## Arabidopsis thaliana S5 DRBM domain-containing protein (At1g64880)

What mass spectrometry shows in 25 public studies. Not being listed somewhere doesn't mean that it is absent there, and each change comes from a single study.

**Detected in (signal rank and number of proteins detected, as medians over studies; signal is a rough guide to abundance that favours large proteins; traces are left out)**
- embryo; rank 580 of 1900 (1 study)
- mature pollen; rank 1200 of 3700 (1 study)
- cell suspension culture; rank 1300 of 4800 (1 study)
- cultured cells; rank 1800 of 5100 (2 studies, 1400 to 2100)
- root; rank 2200 of 7100 (4 studies, 1700 to 2300)
- seedling; rank 2700 of 6000 (6 studies, 1800 to 3300)
- whole plant; rank 3600 of 8500 (2 studies, 2900 to 4200)
- seed; rank 4600 of 7800 (1 study)

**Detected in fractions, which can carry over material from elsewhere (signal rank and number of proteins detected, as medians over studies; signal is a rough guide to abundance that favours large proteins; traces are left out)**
- cultured cells, clathrin-coated vesicles; rank 380 of 3400 (1 study)

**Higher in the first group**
- ciaf1-1 mutant vs wild type Col-0 — leaves of mature rosette of Arabidopsis thaliana — 1.7× (n=2)
- 48 h white light vs 0 h (etiolated) — whole seedlings of Arabidopsis thaliana Col-0 grown 3 days in the dark — 11× (n=3)
- carbon starvation vs control with carbon, in atg5 knockout — Arabidopsis thaliana plants — 2.2× (n=4)

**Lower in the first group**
- Cvi-0 vs Col-0, imbibed seeds, monosomal fraction — seeds of Arabidopsis thaliana accession Cvi-0 vs seeds of Arabidopsis thaliana accession Col-0 — 18× (n=3)
- Cvi-0 vs Col-0, imbibed seeds, polysomal fraction — seeds of Arabidopsis thaliana accession Cvi-0 vs seeds of Arabidopsis thaliana accession Col-0 — 3× (n=3)
- nitrogen starvation vs control with nitrogen, in atg5 knockout — Arabidopsis thaliana plants — 1.6× (n=4)
- nitrogen starvation vs control with nitrogen, in atg8 nine-gene mutant — Arabidopsis thaliana plants — 2.1× (n=4)

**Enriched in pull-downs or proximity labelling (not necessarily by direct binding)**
- IMTACT affinity-purified vs crude mitochondrial fraction, flower buds — mitochondria from flower buds of Arabidopsis thaliana expressing the IMTACT construct — 1.9× (n=4)
- mRACE pull-down of MTF-labelled mitochondria vs wild-type negative control, seedlings — mRACE affinity purifications from seedlings of Arabidopsis thaliana — 3.6× (n=4)
- Turbo-FMT pull-down vs Turbo-YFP pull-down — streptavidin pull-downs of biotinylated proteins from Arabidopsis thaliana seedlings — quantified only in Turbo-FMT (n=3)